Title: CBP60B, Calmodulin-binding protein 60 B in Arabidopsis thaliana [Q9FKL6]

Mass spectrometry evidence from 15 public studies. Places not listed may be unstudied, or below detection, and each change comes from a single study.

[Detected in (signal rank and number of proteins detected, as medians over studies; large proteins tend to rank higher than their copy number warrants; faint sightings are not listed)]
- root [rank 2100 of 7100 (4 studies, 1600 to 2300)]
- shoot [rank 2200 of 6000 (3 studies, 2100 to 3400)]
- leaf [rank 2900 of 4300 (1 study)]
- seedling [rank 4000 of 6300 (3 studies, 3400 to 4300)]
- whole plant [rank 6300 of 10000 (1 study)]

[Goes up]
- pNHP1 line vs wild type [leaves of 28-day-old Arabidopsis thaliana plants]: 5.8-fold (n=3)
- pNHP2 line vs wild type [leaves of 28-day-old Arabidopsis thaliana plants]: 5.3-fold (n=3)
- carbon starvation vs control with carbon [Arabidopsis thaliana Col-0 plants]: 1.7-fold (n=4)
- nitrogen starvation vs control with nitrogen [Arabidopsis thaliana Col-0 plants]: 2.2-fold (n=4)
- nitrogen starvation vs control with nitrogen, in atg5 knockout [Arabidopsis thaliana plants]: 2.7-fold (n=4)
- carbon starvation vs control with carbon, in atg7 knockout [Arabidopsis thaliana plants]: 1.6-fold (n=4)
- nitrogen starvation vs control with nitrogen, in atg7 knockout [Arabidopsis thaliana plants]: 2.2-fold (n=4)

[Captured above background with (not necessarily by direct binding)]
- TRB1-GFP pull-down vs EDS1-GFP background control [anti-GFP pull-downs from nuclei-enriched extracts of leaves of transgenic Arabidopsis thaliana plants]: 3.5-fold (n=3)
- TRB3-GFP pull-down vs EDS1-GFP background control [anti-GFP pull-downs from nuclei-enriched extracts of leaves of transgenic Arabidopsis thaliana plants]: 4.4-fold (n=3)
- YFP-RH3 pull-down vs untransformed control, Pst DC3000 hrcC- inoculated [anti-GFP pull-downs from leaves of adult Arabidopsis thaliana plants inoculated with Pseudomonas syringae pv. tomato DC3000 hrcC-]: quantified only in RH3 hrcC- (n=3)
- VRN1-FLAG line #37 IP vs IP in wild type without the transgene [anti-FLAG immunoprecipitates from crosslinked nuclei of Arabidopsis thaliana seedlings]: 3.3-fold (n=2)
- AP1 pull-down vs YFP alone [GFP-trap pull-downs from nuclei of Arabidopsis thaliana shoot tissue]: 5.1-fold (n=3)
- CHR4 pull-down vs YFP alone [GFP-trap pull-downs from nuclei of Arabidopsis thaliana shoot tissue]: 39-fold (n=3)